**ATPase family protein 2 homolog (cdc-48.3), Caenorhabditis elegans**

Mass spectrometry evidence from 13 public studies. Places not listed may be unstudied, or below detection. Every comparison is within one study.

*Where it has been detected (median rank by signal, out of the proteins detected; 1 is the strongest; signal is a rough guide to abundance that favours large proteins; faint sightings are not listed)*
embryo  #1000 of 1900 (1 study)
dauer larva  #1500 of 3100 (1 study)
larva  #1800 of 3300 (1 study)
L4 larva  #3000 of 6000 (1 study)
whole animal  #3200 of 5500 (2 studies, 3000 to 3400)
whole organism  #3200 of 4900 (2 studies, 3100 to 3300)
whole body  #3500 of 5800 (2 studies, 2900 to 4200)
young adult  #3700 of 5400 (1 study)

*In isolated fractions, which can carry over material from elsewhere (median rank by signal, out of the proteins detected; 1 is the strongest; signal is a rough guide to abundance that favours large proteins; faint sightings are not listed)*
L4 larva, mitochondria  #1400 of 5900 (1 study)

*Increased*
day 6 vs day 0, wild type, in insoluble protein aggregates from Caenorhabditis elegans: 2-fold (n=3)
day 15 vs day 1 of adulthood, wild type, in whole adult C. elegans worms: 3.1-fold (n=4)
adult day 12 vs adult day 2, both control RNAi, in whole adult Caenorhabditis elegans worms fed E. coli HT115: 1.5-fold (n=5)

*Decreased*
daf-2(e1370) vs wild type, both at day 15 of adulthood, in whole adult C. elegans worms: quantified only in WT day 15 (n=4)

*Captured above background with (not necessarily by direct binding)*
Sip1 pull-down vs pre-immune serum control, at 20 °C, in antiserum co-immunoprecipitations from lysate of mixed-stage Caenorhabditis elegans worms: quantified only in Sip1 20 °C (n=3)
Hsp16.2 pull-down vs pre-immune serum control, at 20 °C, in antiserum co-immunoprecipitations from lysate of mixed-stage Caenorhabditis elegans worms: quantified only in Hsp16.2 20 °C (n=3)